Title: H(+)/Cl(-) exchange transporter 6 (CLCN6) in Homo sapiens [P51797]

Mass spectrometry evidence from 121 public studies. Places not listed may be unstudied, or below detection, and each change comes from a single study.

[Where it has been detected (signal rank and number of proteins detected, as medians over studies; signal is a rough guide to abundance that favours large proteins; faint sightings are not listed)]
- pancreatic cancer cells	#730 of 4000 (1 study)
- iPSC-derived neural cells	#2200 of 8300 (1 study)
- cortical organoids	#1700 of 4900 (3 studies, 1200 to 2600)
- iPSC-derived astrocytes	#2200 of 6900 (3 studies, 1000 to 4600)
- iPSC-derived neurons	#2300 of 6800 (4 studies, 1400 to 3500)
- medulloblastoma tumor	#2500 of 8300 (1 study)
- perirhinal cortex	#2000 of 4900 (1 study)
- induced neurons	#2400 of 6900 (4 studies, 1800 to 3400)
- entorhinal cortex	#2000 of 4800 (1 study)
- dentate gyrus	#2100 of 4900 (1 study)
- hippocampus	#2300 of 5300 (1 study)
- temporal cortex	#2200 of 4800 (2 studies, 2100 to 2300)
- iris	#1700 of 2800 (1 study)
- iPSC-derived cortical neurons	#2400 of 5500 (2 studies, 680 to 4200)
- CA1 region of hippocampus	#2500 of 5300 (1 study)
- substantia nigra	#2400 of 5000 (2 studies, 1800 to 3100)
- cerebral cortex	#2700 of 5600 (3 studies, 1700 to 3700)
- cerebral organoids	#3000 of 7200 (4 studies, 2800 to 3500)
- Ewing sarcoma cells	#3200 of 7300 (1 study)
- iPSC-derived dopaminergic neurons	#3600 of 8800 (1 study)
- Purkinje cells	#2200 of 3400 (1 study)
- differentiated neural progenitor cells	#3000 of 5900 (1 study)
- anterior lens capsule	#2900 of 5500 (1 study)
- white matter	#3200 of 6900 (1 study)
- D283 Med cells	#3800 of 9600 (1 study)
- skull	#2300 of 3300 (1 study)
- GAMG cells	#3200 of 6600 (1 study)
- iPSC-derived neuronal cells	#3500 of 7600 (1 study)
- fibroblasts	#3500 of 7600 (1 study)
- iPSC-derived midbrain dopaminergic neurons	#3400 of 6800 (2 studies, 2600 to 4200)
- HepG2 cells	#3900 of 8400 (4 studies, 2500 to 5600)
- medulloblastoma	#3700 of 7700 (2 studies, 2500 to 4900)
- MDA-MB-231 cells	#4300 of 9400 (1 study)
- prefrontal cortex	#4100 of 8500 (1 study)
- IMR-90 cells	#4300 of 8800 (1 study)
- ovarian tumor	#4300 of 8900 (1 study)
- hippocampal graft (Homo sapiens with Mus musculus)	#4100 of 7600 (1 study)
- skin tumor	#3900 of 6500 (1 study)
- brain	#3500 of 5100 (3 studies, 3300 to 3700)
- neurons	#3800 of 5800 (1 study)
- double-positive cells	#3900 of 5800 (1 study)
- induced pluripotent stem cells	#4700 of 7900 (2 studies, 4600 to 4800)
- Huh7 cells	#5300 of 9800 (3 studies, 4800 to 6300)
- iPSC-derived cardiomyocytes	#4400 of 6500 (3 studies, 4200 to 5100)
- COR-L24 cells	#5100 of 8500 (1 study)
- melanoma	#4700 of 7300 (1 study)
- iPSC-derived macrophages	#5300 of 9100 (1 study)
- OV231 cells	#4800 of 7200 (1 study)
- retinal pigment epithelium	#4900 of 7100 (1 study)
- SH-SY5Y cells	#5400 of 8400 (4 studies, 5100 to 6300)
- lentoid bodies	#5700 of 8700 (1 study)
- trophectoderm-like cells	#5900 of 8600 (1 study)
- NCI-H660 cells	#6200 of 9500 (1 study)
- lung	#6000 of 8800 (1 study)
- PC-3 cells	#6300 of 9000 (1 study)
- embryoid bodies	#6600 of 9500 (1 study)
- HCT116 cells	#7400 of 11000 (1 study)
- 1321N1 cells	#7400 of 11000 (1 study)
- SK-MEL-28 cells	#7500 of 11000 (1 study)

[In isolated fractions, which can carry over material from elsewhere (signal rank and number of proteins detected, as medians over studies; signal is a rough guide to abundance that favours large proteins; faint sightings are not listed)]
- rhabdomyosarcoma cells, membranes	#940 of 3300 (1 study)
- NB-EBC1 cells, plasma membrane	#1200 of 5000 (1 study)
- A549 cells, late endosomes (Homo sapiens with Influenza A virus)	#1500 of 7200 (1 study)
- angular gyrus, sarkosyl-insoluble fraction	#1600 of 7500 (1 study)
- NBL-S cells, plasma membrane	#1300 of 4800 (1 study)
- A549 cells, early endosomes (Homo sapiens with Influenza A virus)	#1800 of 7400 (1 study)

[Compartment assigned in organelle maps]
- lysosome	iNeurons

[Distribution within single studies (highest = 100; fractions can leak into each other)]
- BT-549 cells 100, HCC1569 cells 68, SK-BR-3 cells 48, HCC70 cells 45, down to LCC2 cells 30
- MDA-MB-157 cells 100, SUM149PT cells 68, HCC38 cells 56, CAL-51 cells 50, down to BT-20 cells 37
- COG-LL-355h cells 100, NALM-16 cells 74, TMD5 cells 73, 697 cells 67, down to MOLT-3 cells 31

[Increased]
- human 1BR3-hTERT immortalized fibroblasts; 6 Gy irradiation (48 h) vs untreated, in PBRM1 knockout cells: 1.9-fold (n=2)
- human cerebral organoids derived from stem cells; day 70 vs day 0 of differentiation: 1.7-fold (n=4)
- human cerebral organoids derived from stem cells; day 120 vs day 0 of differentiation: 1.9-fold (n=4)
- cortical neurons differentiated from human induced pluripotent stem cells vs neural progenitor cells differentiated from human induced pluripotent stem cells; neurons vs neural progenitor cells: 4.1-fold (n=6)
- cultured human cells (FamC set); Torin plus ATR inhibitor vs Torin alone: 1.5-fold (n=4)
- normal human dermal fibroblasts cultured in vitro; conversion into adipocyte-like cells vs non-converted fibroblasts: quantified only in Adipocyte-like (n=6)
- human neural stem cells differentiated in culture for 14 days vs human neural stem cells in culture; 14 days of differentiation (PBS) vs undifferentiated: 2.2-fold (n=3)
- embryoid bodies differentiated from human HS980 embryonic stem cells vs human HS980 embryonic stem cells; embryoid body differentiation vs undifferentiated stem cells: 1.9-fold (n=3)
- FACS-sorted erythroid cells from in vitro differentiation of human CD34+ hematopoietic stem and progenitor cells; orthochromatic stage vs polychromatophilic stage: 2.7-fold (n=4)
- human HCC827 lung adenocarcinoma cells; gefitinib-resistant HCC827/GR vs parental HCC827: quantified only in GR resistant (n=3)
- human HMC3 microglial cells; Torin2 (24 h) vs DMSO: 1.8-fold (n=3)
- human Huh7 hepatoma cells; 10 mM FAC vs untreated: 1.7-fold (n=4)
- human Huh7 hepatoma cells; 10 mM FAC with copper vs untreated: 1.7-fold (n=4)
- proliferative early-passage human IMR90 lung fibroblasts; serum starvation (0.01% FBS, 1 day) vs complete medium: 4.2-fold (n=3)
- human hiPSC-derived Ngn2-induced neurons vs human hiPSCs; Ngn2-induced neurons (18 days) vs hiPSCs: 29-fold (n=2)
- H9 human embryonic stem cells differentiating into induced neurons by NGN2 induction; day 4 vs day 0 of neuronal differentiation: 1.6-fold (n=2)
- H9 human embryonic stem cells differentiating into induced neurons by NGN2 induction; day 6 vs day 0 of neuronal differentiation: 2.2-fold (n=2)
- H9 human embryonic stem cells differentiating into induced neurons by NGN2 induction; day 8 vs day 0 of neuronal differentiation: 2.8-fold (n=2)
- H9 human embryonic stem cells differentiating into induced neurons by NGN2 induction; day 10 vs day 0 of neuronal differentiation: 3.5-fold (n=2)
- H9 human embryonic stem cells differentiating into induced neurons by NGN2 induction; day 12 vs day 0 of neuronal differentiation: 4.1-fold (n=2)
- human iPSC-derived NGN2-induced glial-free excitatory neurons (igNeurons) differentiated from iPSCs; 9 days of differentiation vs undifferentiated iPSCs: 11-fold (n=3)
- human iPSC-derived NGN2-induced glial-free excitatory neurons (igNeurons) differentiated from iPSCs; day 40 neurons vs undifferentiated iPSCs: 24-fold (n=3)
- human iPSC-derived cells carrying doxycycline-inducible NGN2, cultured feeder-free; day 7 of neuronal induction vs undifferentiated iPSCs: 4.7-fold (n=3)
- human iPSC-derived cells carrying doxycycline-inducible NGN2, cultured feeder-free; day 14 of neuronal induction vs undifferentiated iPSCs: 6.7-fold (n=3)
- human iPSC-derived cardiomyocytes; day 60 vs day 5 of maturation, cTnC D65A mutant: 3.6-fold (n=3)
- human KOLF2.1J iPSCs differentiated into neurons in culture; day 3 of neuronal differentiation vs undifferentiated iPSCs: 2.7-fold (n=5)
- human KOLF2.1J iPSCs differentiated into neurons in culture; day 7 of neuronal differentiation vs undifferentiated iPSCs: 11-fold (n=5)
- human KOLF2.1J iPSCs differentiated into neurons in culture; day 10 of neuronal differentiation vs undifferentiated iPSCs: 7.7-fold (n=5)
- human KOLF2.1J iPSCs differentiated into neurons in culture; day 14 of neuronal differentiation vs undifferentiated iPSCs: 9.5-fold (n=5); this study has 2 more such comparisons
- human NGN3-inducible iPSC-derived neurons (NGN3m line) differentiated in culture; day 5 vs day 3 of doxycycline-induced NGN3 differentiation: quantified only in Day 5 (n=3)
- human Ff-I01 iPSCs differentiated into hepatocyte-like cells in 2D culture; day 9 of differentiation vs day 0 iPSCs: 1.7-fold (n=3)
- human Ff-I01 iPSCs differentiated into hepatocyte-like cells in 2D culture; day 11 of differentiation vs day 0 iPSCs: 1.5-fold (n=3)
- human Ff-I01 iPSCs differentiated into hepatocyte-like cells in 2D culture; day 13 of differentiation vs day 0 iPSCs: 1.8-fold (n=3)
- human LUHMES cells differentiated towards neurons in culture; day 15 of differentiation vs day 0, wild type: quantified only in WT day 15 (n=3)
- human MDA-MB-231 breast cancer cells; palbociclib (7 days) vs DMSO, in serum-containing medium: 1.5-fold (n=2)
- human MIA PaCa-2 pancreatic cancer cells; JPH203 vs untreated: 1.5-fold (n=3)
- human MP41 uveal melanoma cells expressing Cas9 with a doxycycline-inducible CDS2 sgRNA; doxycycline-induced CDS2 knockout vs DMSO vehicle: 1.4-fold (n=3)
- human NCI-H2030 lung cancer cells; CDS2 knockout vs control sgRNA: 1.8-fold (n=4)
- human PC3 cells; compound T (48 h) vs DMSO: 1.7-fold (n=3)
- human ReNcell neural stem cells differentiated into neurons; day 3 vs day 0 of neuronal induction, 2D culture: 2.3-fold (n=2)
- human ReNcell neural stem cells differentiated into neurons; day 8 vs day 0 of neuronal induction, 2D culture: 3.1-fold (n=2)
- human ReNcell neural stem cells differentiated into neurons; day 18 vs day 0 of neuronal induction, 2D culture: 2.8-fold (n=2)
- human ReNcell neural stem cells differentiated into neurons; day 3 vs day 0 of neuronal induction, 3D culture: 1.5-fold (n=2); this study has 2 more such comparisons
- human SH-SY5Y neuroblastoma cells; differentiated vs undifferentiated, wild type: 11-fold (n=3)
- human SH-SY5Y neuroblastoma cells; retinoic acid in 10% FBS for 6 days vs undifferentiated: 2.1-fold (n=3)
- human SH-SY5Y neuroblastoma cells; retinoic acid then retinoic acid plus TPA in 10% FBS for 6 days vs undifferentiated: 2.3-fold (n=3)
- human SH-SY5Y neuroblastoma cells; retinoic acid in 3% FBS for 6 days vs undifferentiated: 2.7-fold (n=3)
- human SH-SY5Y neuroblastoma cells; retinoic acid then retinoic acid plus TPA in 3% FBS for 6 days vs undifferentiated: 2.5-fold (n=3)
- human SH-SY5Y neuroblastoma cells; differentiation for 10 days vs undifferentiated, wild type: 2.6-fold (n=3)
- intact dorsal forebrain-enriched telencephalic organoids grown from human H9 embryonic stem cells; day 90 vs day 60: 1.3-fold (n=3)
- small extracellular vesicles from human triple-negative breast cancer cells; chloroquine vs untreated: 1.3-fold (n=3)
- tissue-engineered human veins; reconditioning with whole blood vs decellularized: 1.5-fold (n=15)

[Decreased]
- human induced pluripotent stem cells differentiated into keratinocytes in culture; day 17 of differentiation vs day 0: 1.6-fold (n=5)
- human JMSU1 bladder cancer cells; erdafitinib-resistant vs parental: 1.8-fold (n=3)
- human LX-2 hepatic stellate cell line lysates; TGF-β1 vs untreated: 1.5-fold (n=6)
- in vitro polarized macrophages derived from blood monocytes of healthy donors; M1 polarization (LPS + IFN-gamma) vs M2 polarization (IL-4 + IL-13): quantified only in M2 macrophages (n=3)

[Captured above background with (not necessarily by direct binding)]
- anti-HA pull-downs from human glioblastoma cells; CD47 pull-down vs control vector: quantified only in CD47 full length (n=3)
- lysosome immunoprecipitates (LysoIP, HA-tagged) from patient-derived glioblastoma stem-like cells vs FLAG-tag control immunoprecipitates from patient-derived glioblastoma stem-like cells; HA lysosome IP vs FLAG control IP, both DMSO-treated: quantified only in HA DMSO (n=4)
- lysosome immunoprecipitates (LysoIP, HA-tagged) from patient-derived glioblastoma stem-like cells vs FLAG-tag control immunoprecipitates from patient-derived glioblastoma stem-like cells; HA lysosome IP vs FLAG control IP, both mepazine-treated: quantified only in HA mepazine (n=4)
- anti-FLAG pull-downs from human HEK293 cells; FLAG-ACAD11 pull-down vs empty vector control pull-down: 6.6-fold (n=5)
- anti-galectin-9 immunoprecipitates from human monocyte-derived dendritic cells vs anti-IgG isotype control immunoprecipitates from human monocyte-derived dendritic cells; galectin-9 IP vs isotype IgG IP: quantified only in Gal9 IP (n=3)
- BioID proximity-labelled proteins from human T-REx HEK293 cells; Env BioID vs negative control: 15-fold (n=4)

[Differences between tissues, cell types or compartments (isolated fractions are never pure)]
- human neural stem cells; nucleus vs cytosol: 1.7-fold higher (n=4)

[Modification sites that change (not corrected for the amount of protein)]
- K46 ubiquitylation (GlyGly on lysine) (P51797): left atrial appendage tissue of patients undergoing cardiac valve surgery; atrial fibrillation vs sinus rhythm: 1.7-fold higher (n=3)
- K679 ubiquitylation (GlyGly on lysine) (P51797): left atrial appendage tissue of patients undergoing cardiac valve surgery; atrial fibrillation vs sinus rhythm: 2.1-fold higher (n=3)
- S683 phosphorylation (P51797): human MIA PaCa-2 cells; 10% serum (10 min) vs untreated: 3.9-fold higher (n=4)
- S683 phosphorylation (P51797): human pluripotent stem cells differentiating into cerebral organoids; 8 days vs 0 min of differentiation: 1.6-fold higher (n=4)
- S684 phosphorylation (P51797): human retinal pigment epithelial cells; USP7 inhibitor (2 h) vs untreated: 1.7-fold higher (n=3)
- S684 phosphorylation (P51797): human retinal pigment epithelial cells; USP7 inhibitor (4 h) vs untreated: 1.4-fold higher (n=2)